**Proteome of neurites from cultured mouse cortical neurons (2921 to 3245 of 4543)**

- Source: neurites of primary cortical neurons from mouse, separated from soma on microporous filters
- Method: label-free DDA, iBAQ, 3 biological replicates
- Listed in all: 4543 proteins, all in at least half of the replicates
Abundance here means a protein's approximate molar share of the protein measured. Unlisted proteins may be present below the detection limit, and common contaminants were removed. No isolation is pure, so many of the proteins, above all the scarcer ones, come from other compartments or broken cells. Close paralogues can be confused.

symbol	protein	share (ppm)	found in
Fgd4	FYVE, RhoGEF and PH domain-containing protein 4	14	3/3
Synpr	Synaptoporin	14	3/3
Ptbp2	Polypyrimidine tract-binding protein 2	14	3/3
Txndc15	Thioredoxin domain-containing protein 15	14	3/3
Pomgnt2	Protein O-linked-mannose beta-1,4-N-acetylglucosaminyltransferase 2	14	3/3
Upf1	Regulator of nonsense transcripts 1	14	3/3
Pithd1	PITH domain-containing protein 1	14	3/3
Mrpl40	Large ribosomal subunit protein mL40	14	3/3
Gprin3	G protein-regulated inducer of neurite outgrowth 3	14	3/3
Fmnl2	Formin-like protein 2	14	3/3
Wdr6	tRNA (34-2'-O)-methyltransferase regulator WDR6	14	3/3
Tab1	TGF-beta-activated kinase 1 and MAP3K7-binding protein 1	14	3/3
Farsa	Phenylalanine--tRNA ligase alpha subunit	14	3/3
Arhgap21	Rho GTPase-activating protein 21	14	3/3
Mob2	MOB kinase activator 2	14	3/3
Tmem43	Transmembrane protein 43	14	3/3
Cradd	Death domain-containing protein CRADD	14	3/3
Cntn2	Contactin-2	14	3/3
Slc16a7	Monocarboxylate transporter 2	14	3/3
Lyplal1	Lysophospholipase-like protein 1	14	3/3
Vps4b	Vacuolar protein sorting-associated protein 4B	14	3/3
Eny2	Transcription and mRNA export factor ENY2	14	2/3
Kcnd2	A-type voltage-gated potassium channel KCND2	14	3/3
Ephb6	Ephrin type-B receptor 6	13	3/3
Rtl8c	Cxx1c protein	13	3/3
Cul4b	Cullin-4B	13	3/3
Mcat	Malonyl-CoA-acyl carrier protein transacylase, mitochondrial	13	3/3
Adcy8	Adenylate cyclase type 8	13	3/3
Aplp2	Amyloid beta precursor like protein 2	13	3/3
Cdh10	Cadherin-10	13	3/3
R3hdm2	R3H domain-containing protein 2	13	3/3
Mrpl48	Large ribosomal subunit protein mL48	13	3/3
Pepd	Xaa-Pro dipeptidase	13	3/3
Arhgap5	Rho GTPase-activating protein 5	13	3/3
Acp2	Lysosomal acid phosphatase	13	3/3
Rnf114	E3 ubiquitin-protein ligase RNF114	13	3/3
Aktip	AKT-interacting protein	13	3/3
Igfbp3	Insulin-like growth factor-binding protein 3	13	3/3
Mrps23	Small ribosomal subunit protein mS23	13	3/3
Vopp1	WW domain binding protein VOPP1	13	3/3
Tamm41	Phosphatidate cytidylyltransferase, mitochondrial	13	3/3
Tbc1d23	TBC1 domain family member 23	13	3/3
Ccz1	Vacuolar fusion protein CCZ1 homolog	13	3/3
Lamp5	Lysosome-associated membrane glycoprotein 5	13	3/3
Mycbp2	E3 ubiquitin-protein ligase MYCBP2	13	3/3
Pcsk2	Neuroendocrine convertase 2	13	3/3
Grid1	Glutamate receptor ionotropic, delta-1	13	3/3
Hdlbp	Vigilin	13	3/3
Shank1	SH3 and multiple ankyrin repeat domains protein 1	13	3/3
Lingo2	Leucine-rich repeat and immunoglobulin-like domain-containing nogo receptor-interacting protein 2	13	3/3
Egln1	Egl nine homolog 1	13	3/3
Ankrd50	Ankyrin repeat domain 50	13	3/3
Eif1ax	Eukaryotic translation initiation factor 1A, X-chromosomal	13	3/3
Ccdc47	PAT complex subunit CCDC47	13	3/3
Mtx3	Metaxin	13	3/3
Spcs2	Signal peptidase complex subunit 2	13	3/3
Slc9a1	Sodium/hydrogen exchanger 1	13	3/3
Slc35f1	Solute carrier family 35 member F1	13	3/3
Ndufaf7	Protein arginine methyltransferase NDUFAF7, mitochondrial	13	3/3
Slc2a6	Solute carrier family 2, facilitated glucose transporter member 6	13	3/3
Wdr45b	WD repeat domain phosphoinositide-interacting protein 3	13	3/3
Lrfn3	Leucine-rich repeat and fibronectin type-III domain-containing protein 3	13	3/3
Gcdh	Glutaryl-CoA dehydrogenase, mitochondrial	13	3/3
Stxbp6	Syntaxin-binding protein 6	13	3/3
Elfn2	Protein phosphatase 1 regulatory subunit 29	13	3/3
Pik3c3	Phosphatidylinositol 3-kinase catalytic subunit type 3	13	3/3
Lactb	Serine beta-lactamase-like protein LACTB, mitochondrial	13	2/3
Eif3l	Eukaryotic translation initiation factor 3 subunit L	13	3/3
Rdh13	Retinol dehydrogenase 13	13	3/3
Gk	Glycerol kinase	13	3/3
Eprs1	Bifunctional glutamate/proline--tRNA ligase	13	3/3
Rnf25	E3 ubiquitin-protein ligase RNF25	13	3/3
Itpka	Inositol-trisphosphate 3-kinase A	13	3/3
Slc25a20	Mitochondrial carnitine/acylcarnitine carrier protein	13	3/3
Tubg1/Tubg2	Tubulin gamma-1 chain	13	3/3
Naa30	N-alpha-acetyltransferase 30	13	3/3
Jak1	Tyrosine-protein kinase JAK1	13	2/3
4933434E20Rik	Protein C1orf43 homolog	13	3/3
Snx17	Sorting nexin-17	13	3/3
Atp8a2	Phospholipid-transporting ATPase IB	13	3/3
Vcl	Vinculin	13	3/3
Homer2	Homer protein homolog 2	13	3/3
Yme1l1	ATP-dependent zinc metalloprotease YME1L1	13	3/3
Trappc13	Trafficking protein particle complex subunit 13	13	3/3
Arfgap3	ADP-ribosylation factor GTPase-activating protein 3	13	3/3
Dab1	Disabled homolog 1	13	3/3
S100a11	Protein S100-A11	13	3/3
Cr1l	Complement component receptor 1-like protein	12	2/3
Ddost	Dolichyl-diphosphooligosaccharide--protein glycosyltransferase 48 kDa subunit	12	3/3
Slc44a1	Choline transporter-like protein 1	12	3/3
Rgs7bp	Regulator of G-protein signaling 7-binding protein	12	3/3
Mrpl28	Large ribosomal subunit protein bL28m	12	3/3
Ppp2r2d	Serine/threonine-protein phosphatase 2A 55 kDa regulatory subunit B delta isoform	12	3/3
Paox	Peroxisomal N(1)-acetyl-spermine/spermidine oxidase	12	3/3
Dnaja4	DnaJ homolog subfamily A member 4	12	3/3
Celf2	CUGBP Elav-like family member 2	12	3/3
Setd7	Histone-lysine N-methyltransferase SETD7	12	3/3
Ppt1	Palmitoyl-protein thioesterase 1	12	3/3
Fbxo6	F-box only protein 6	12	3/3
Marco	Macrophage receptor MARCO	12	3/3
Slit3	Slit homolog 3 protein	12	3/3
Dip2a	Disco-interacting protein 2 homolog A	12	3/3
Tusc3	Dolichyl-diphosphooligosaccharide--protein glycosyltransferase subunit TUSC3	12	3/3
Capn1	Calpain-1 catalytic subunit	12	3/3
Nav3	Neuron navigator 3	12	3/3
Cbl	E3 ubiquitin-protein ligase CBL	12	3/3
Elp4	Elongator complex protein 4	12	3/3
Pik3r4	Phosphoinositide 3-kinase regulatory subunit 4	12	3/3
Larp6	La-related protein 6	12	3/3
Arhgap32	Rho GTPase-activating protein 32	12	3/3
Hook3	Protein Hook homolog 3	12	3/3
Mrpl15	Large ribosomal subunit protein uL15m	12	3/3
Gpd1	Glycerol-3-phosphate dehydrogenase [NAD(+)], cytoplasmic	12	3/3
Khdrbs3	KH domain-containing, RNA-binding, signal transduction-associated protein 3	12	3/3
Sptan1	Spectrin alpha chain, non-erythrocytic 1	12	3/3
Sacs	Sacsin	12	3/3
Clic4	Chloride intracellular channel protein 4	12	3/3
Mrps2	Small ribosomal subunit protein uS2m	12	3/3
Dock4	Dedicator of cytokinesis protein 4	12	3/3
Map2k7	Dual specificity mitogen-activated protein kinase kinase 7	12	3/3
Macroh2a1	Core histone macro-H2A.1	12	3/3
Smg9	Nonsense-mediated mRNA decay factor SMG9	12	3/3
Anapc5	Anaphase-promoting complex subunit 5	12	3/3
Serpine2	Glia-derived nexin	12	3/3
Abhd11	sn-1-specific diacylglycerol lipase ABHD11	12	3/3
Uck2	Uridine-cytidine kinase 2	12	3/3
Fbxl18	F-box and leucine-rich repeat protein 18	12	3/3
Mrpl55	Large ribosomal subunit protein mL55	12	3/3
Rasal2	RAS protein activator like 2	12	3/3
Fam210a	Protein FAM210A	12	3/3
Fbxo7	F-box only protein 7	12	3/3
Cdh6	Cadherin-6	12	3/3
Slc9a7	Sodium/hydrogen exchanger 7	12	3/3
Vps8	Vacuolar protein sorting-associated protein 8 homolog	12	3/3
Zfyve1	Zinc finger FYVE domain-containing protein 1	12	3/3
Minpp1	Multiple inositol polyphosphate phosphatase 1	12	3/3
Iba57	Iron-sulfur cluster assembly factor IBA57, mitochondrial	12	2/3
Rit2	GTP-binding protein Rit2	12	3/3
Slc24a3	Sodium/potassium/calcium exchanger 3	12	3/3
Dcun1d2	DCN1-like protein 2	12	3/3
Cul9	Cullin-9	12	3/3
Mrps35	Small ribosomal subunit protein mS35	12	3/3
Mrpl30	Large ribosomal subunit protein uL30m	12	2/3
Pdpr	Pyruvate dehydrogenase phosphatase regulatory subunit, mitochondrial	12	3/3
Agl	Glycogen debranching enzyme	12	3/3
Mrps27	Small ribosomal subunit protein mS27	12	3/3
Faim	Fas apoptotic inhibitory molecule 1	12	3/3
Dtd2	D-aminoacyl-tRNA deacylase 2	12	3/3
Abcf2	ATP-binding cassette sub-family F member 2	12	3/3
Acvr1b	Activin receptor type-1B	12	3/3
Ntng2	Netrin-G2	12	3/3
Lbh	Protein LBH	12	3/3
Cmc1	COX assembly mitochondrial protein homolog	12	2/3
Synrg	Synergin gamma	12	3/3
Tmcc2	Transmembrane and coiled-coil domains protein 2	12	3/3
Rp2	Protein XRP2	12	3/3
Dlgap1	Disks large-associated protein 1	12	3/3
Iqcb1	IQ calmodulin-binding motif-containing protein 1	11	3/3
Golph3	Golgi phosphoprotein 3	11	3/3
Ftsj1	tRNA (cytidine(32)/guanosine(34)-2'-O)-methyltransferase	11	3/3
Dnajb5	DnaJ homolog subfamily B member 5	11	3/3
Sdf2	Stromal cell-derived factor 2	11	3/3
Rnf40	E3 ubiquitin-protein ligase BRE1B	11	3/3
Cacng2	Voltage-dependent calcium channel gamma-2 subunit	11	3/3
Abcg4	ATP-binding cassette subfamily G member 4	11	3/3
Cfap418	Cilia- and flagella-associated protein 418	11	3/3
Dnajc27	DnaJ homolog subfamily C member 27	11	2/3
Pym1	Partner of Y14 and mago	11	2/3
Arfgef1	Brefeldin A-inhibited guanine nucleotide-exchange protein 1	11	3/3
Adgrb3	Adhesion G protein-coupled receptor B3	11	3/3
Tcea1	Transcription elongation factor A protein 1	11	3/3
Csnk1g2	Casein kinase I isoform gamma-2	11	3/3
Ryr2	Ryanodine receptor 2	11	3/3
Ubap2l	Ubiquitin-associated protein 2-like	11	3/3
Arfgef2	Brefeldin A-inhibited guanine nucleotide-exchange protein 2	11	3/3
Nos1	Nitric oxide synthase 1	11	3/3
Glcci1	Glucocorticoid-induced transcript 1 protein	11	3/3
Pex11b	Peroxisomal membrane protein 11B	11	2/3
Tbc1d10a	TBC1 domain family member 10A	11	3/3
Kidins220	Kinase D-interacting substrate of 220 kDa	11	3/3
Sh2b1	SH2B adapter protein 1	11	3/3
Snrk	SNF-related serine/threonine-protein kinase	11	3/3
D430041D05Rik	RIKEN cDNA D430041D05 gene	11	3/3
Ptdss2	Phosphatidylserine synthase 2	11	3/3
Gsta4	Glutathione S-transferase A4	11	2/3
Fstl1	Follistatin-related protein 1	11	3/3
Rmnd5a	E3 ubiquitin-protein ligase RMND5A	11	3/3
Coro2a	Coronin-2A	11	3/3
Nyap1	Neuronal tyrosine-phosphorylated phosphoinositide-3-kinase adapter 1	11	3/3
Sfrp1	Secreted frizzled-related protein 1	11	2/3
Ptgfrn	Prostaglandin F2 receptor negative regulator	11	3/3
C9orf72	Guanine nucleotide exchange factor C9orf72 homolog	11	3/3
Tecpr2	Tectonin beta-propeller repeat containing 2	11	3/3
Plcd1	1-phosphatidylinositol 4,5-bisphosphate phosphodiesterase delta-1	11	3/3
Ttc5	Tetratricopeptide repeat protein 5	11	3/3
Nat14	Probable N-acetyltransferase 14	11	3/3
Dlgap3	Disks large-associated protein 3	11	3/3
Cryl1	Lambda-crystallin homolog	11	3/3
Gbe1	1,4-alpha-glucan-branching enzyme	11	3/3
Prmt3	Protein arginine N-methyltransferase 3	11	3/3
Sec63	Translocation protein SEC63 homolog	11	3/3
Umps	Uridine 5'-monophosphate synthase	11	3/3
Adcy3	Adenylate cyclase type 3	11	3/3
Dazap1	DAZ-associated protein 1	11	3/3
Slc39a7	Zinc transporter SLC39A7	11	3/3
Bcs1l	Mitochondrial chaperone BCS1	11	3/3
Ccdc92	Coiled-coil domain-containing protein 92	11	3/3
Mcf2l	Guanine nucleotide exchange factor DBS	11	3/3
Naa25	N-alpha-acetyltransferase 25, NatB auxiliary subunit	11	3/3
Pam16	Mitochondrial import inner membrane translocase subunit TIM16	11	2/3
Cdh11	Cadherin-11	11	3/3
Zdhhc5	Palmitoyltransferase ZDHHC5	11	3/3
Adcyap1	Pituitary adenylate cyclase-activating polypeptide	11	3/3
Acbd3	Golgi resident protein GCP60	11	3/3
Ninj1	Ninjurin-1	11	2/3
Olfm2	Noelin-2	11	3/3
Mrps16	Small ribosomal subunit protein bS16m	11	2/3
Arl4c	ADP-ribosylation factor-like protein 4C	11	3/3
Tusc2	Tumor suppressor candidate 2	11	2/3
Rmdn1	Regulator of microtubule dynamics protein 1	11	3/3
Cab39l	Calcium-binding protein 39-like	11	3/3
Ilk	Scaffold protein ILK	11	3/3
Armt1	Damage-control phosphatase ARMT1	11	3/3
Heatr5b	HEAT repeat-containing protein 5B	11	3/3
Mtres1	Mitochondrial transcription rescue factor 1	11	3/3
Mrpl54	Large ribosomal subunit protein mL54	11	2/3
Disp2	Protein dispatched homolog 2	11	3/3
Amacr	Alpha-methylacyl-CoA racemase	11	2/3
Phf10	PHD finger protein 10	11	3/3
Lsm4	U6 snRNA-associated Sm-like protein LSm4	11	2/3
Tapt1	Transmembrane anterior posterior transformation protein 1	11	3/3
Dcc	Netrin receptor DCC	11	3/3
Dpp9	Dipeptidyl peptidase 9	10	3/3
Cnot7	CCR4-NOT transcription complex subunit 7	10	3/3
Eftud2	116 kDa U5 small nuclear ribonucleoprotein component	10	3/3
Pdp1	[Pyruvate dehydrogenase [acetyl-transferring]]-phosphatase 1, mitochondrial	10	3/3
Stk25	Serine/threonine-protein kinase 25	10	3/3
Golt1b	Vesicle transport protein GOT1B	10	3/3
Trim46	Tripartite motif-containing protein 46	10	3/3
Bola3	BolA-like protein 3	10	2/3
Sos1	Son of sevenless homolog 1	10	3/3
Gfpt1	Glutamine--fructose-6-phosphate aminotransferase [isomerizing] 1	10	3/3
Aftph	Aftiphilin	10	3/3
Pcbd2	Pterin-4-alpha-carbinolamine dehydratase 2	10	2/3
Tafa1	Chemokine-like protein TAFA-1	10	2/3
Atp13a1	Endoplasmic reticulum transmembrane helix translocase	10	3/3
Pnpla8	Calcium-independent phospholipase A2-gamma	10	3/3
Mrpl4	Large ribosomal subunit protein uL4m	10	3/3
Eea1	Early endosome antigen 1	10	3/3
Vipas39	Spermatogenesis-defective protein 39 homolog	10	3/3
Sec11a	Signal peptidase complex catalytic subunit SEC11A	10	3/3
Igfbp5	Insulin-like growth factor-binding protein 5	10	3/3
Mrpl9	Large ribosomal subunit protein bL9m	10	2/3
Lsm8	U6 snRNA-associated Sm-like protein LSm8	10	3/3
Cacnb4	Voltage-dependent L-type calcium channel subunit beta-4	10	3/3
Ssh2	Protein phosphatase Slingshot homolog 2	10	3/3
Meak7	MTOR-associated protein MEAK7	10	3/3
Htra2	Serine protease HTRA2, mitochondrial	10	3/3
Cdk14	Cyclin-dependent kinase 14	10	3/3
Ccdc43	Coiled-coil domain-containing protein 43	10	3/3
Mrpl1	Large ribosomal subunit protein uL1m	10	2/3
Rgs10	Regulator of G-protein signaling 10	10	3/3
Map4k4	Mitogen-activated protein kinase kinase kinase kinase 4	10	3/3
Lyz2/Lyz1	Lysozyme C-2	10	2/3
Ajm1	Apical junction component 1 homolog	10	3/3
Kazn	Kazrin	10	3/3
Cnot9	CCR4-NOT transcription complex subunit 9	10	3/3
Elp6	Elongator complex protein 6	10	3/3
Pofut2	GDP-fucose protein O-fucosyltransferase 2	10	3/3
Zzef1	Zinc finger ZZ-type and EF-hand domain-containing protein 1	10	3/3
Mrpl49	Large ribosomal subunit protein mL49	10	3/3
Ptpn12	Tyrosine-protein phosphatase non-receptor type 12	10	3/3
Reps1	RalBP1-associated Eps domain-containing protein 1	10	3/3
Scyl1	N-terminal kinase-like protein	10	3/3
Coq7	NADPH-dependent 3-demethoxyubiquinone 3-hydroxylase, mitochondrial	10	3/3
Abcb6	ATP-binding cassette sub-family B member 6	10	3/3
Nnt	NAD(P) transhydrogenase, mitochondrial	10	3/3
Sipa1l1	Signal-induced proliferation-associated 1-like protein 1	10	3/3
Cacna2d2	Voltage-dependent calcium channel subunit alpha-2/delta-2	10	3/3
Actbl2	Beta-actin-like protein 2	9.9	3/3
Acad8	Isobutyryl-CoA dehydrogenase, mitochondrial	9.9	3/3
Osbpl9	Oxysterol-binding protein-related protein 9	9.9	3/3
Lgi2	Leucine-rich repeat LGI family member 2	9.9	3/3
Frmd4b	FERM domain-containing protein 4B	9.9	3/3
Hnrnpr	Heterogeneous nuclear ribonucleoprotein Q	9.9	2/3
Mrpl37	Large ribosomal subunit protein mL37	9.8	3/3
Gdpd5	Glycerophosphodiester phosphodiesterase domain-containing protein 5	9.8	3/3
Unc5c	Netrin receptor UNC5C	9.8	3/3
Ttc19	Tetratricopeptide repeat protein 19, mitochondrial	9.8	3/3
Fchsd2	F-BAR and double SH3 domains protein 2	9.8	3/3
Glmn	Glomulin	9.8	3/3
Klc4	Kinesin light chain 4	9.8	3/3
Tbc1d17	TBC1 domain family member 17	9.8	3/3
Clybl	Citramalyl-CoA lyase, mitochondrial	9.8	3/3
Dync2i2	Cytoplasmic dynein 2 intermediate chain 2	9.8	3/3
Chpf	Chondroitin sulfate synthase 2	9.7	2/3
Kcnj3	G protein-activated inward rectifier potassium channel 1	9.7	3/3
Slc6a7	Sodium-dependent proline transporter	9.7	3/3
Actn1	F-actin cross-linking protein	9.7	3/3
Ppp1r3d	Protein phosphatase 1 regulatory subunit	9.7	3/3
Erlin1	Erlin-1	9.7	3/3
Maip1	m-AAA protease-interacting protein 1, mitochondrial	9.6	3/3
Hypk	Huntingtin-interacting protein K	9.6	2/3
Stt3b	Dolichyl-diphosphooligosaccharide--protein glycosyltransferase subunit STT3B	9.6	3/3
Gabrb1	Gamma-aminobutyric acid receptor subunit beta-1	9.6	3/3
Mrps18a	Large ribosomal subunit protein mL66	9.6	2/3
Taco1	Translational activator of cytochrome c oxidase 1	9.6	3/3
Rpa2	Replication protein A 32 kDa subunit	9.6	3/3
Cdc37l1	Hsp90 co-chaperone Cdc37-like 1	9.5	3/3
Coa3	Cytochrome c oxidase assembly factor 3 homolog, mitochondrial	9.5	2/3
Spag9	C-Jun-amino-terminal kinase-interacting protein 4	9.5	3/3
Nid2	Nidogen-2	9.5	3/3
Nubp1	Cytosolic Fe-S cluster assembly factor NUBP1	9.5	3/3
Necab3	N-terminal EF-hand calcium-binding protein 3	9.5	3/3
Nrp1	Neuropilin-1	9.5	3/3
Mrpl42	Large ribosomal subunit protein mL42	9.5	2/3
Slc30a9	Proton-coupled zinc antiporter SLC30A9, mitochondrial	9.5	3/3
Mrps14	Small ribosomal subunit protein uS14m	9.4	2/3
Pik3ca	Phosphatidylinositol 4,5-bisphosphate 3-kinase catalytic subunit alpha isoform	9.4	3/3
Nlgn1	Neuroligin-1	9.4	3/3
Usp32	Ubiquitin carboxyl-terminal hydrolase 32	9.4	3/3
Ech1	Delta(3,5)-Delta(2,4)-dienoyl-CoA isomerase, mitochondrial	9.4	3/3
Mindy2	Ubiquitin carboxyl-terminal hydrolase MINDY-2	9.4	3/3
Isca1	Iron-sulfur cluster assembly 1 homolog, mitochondrial	9.4	3/3
Elmo1	Engulfment and cell motility protein 1	9.4	3/3